== Hydrolase (SCO5172) in Streptomyces coelicolor ==

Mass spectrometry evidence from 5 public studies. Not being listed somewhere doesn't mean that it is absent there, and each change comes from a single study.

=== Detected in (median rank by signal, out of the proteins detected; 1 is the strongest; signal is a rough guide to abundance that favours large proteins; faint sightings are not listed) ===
  cultured cells — rank 980 of 1900 (3 studies, 970 to 1100)

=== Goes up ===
  Streptomyces coelicolor colonies grown on SFM agar | strain 2H1I vs wild type | 2.4× (n=3)
  Streptomyces coelicolor colonies grown on SFM agar | strain 8H1B vs wild type | 1.5× (n=3)
  Streptomyces coelicolor colonies grown on SFM agar | strain 9H1A vs wild type | 2.4× (n=3)
  70S ribosome fractions from wild-type Streptomyces coelicolor A3(2) cells | tetracycline (0.25 µg/ml, 2 h) vs untreated, in wild type | 1.7× (n=4)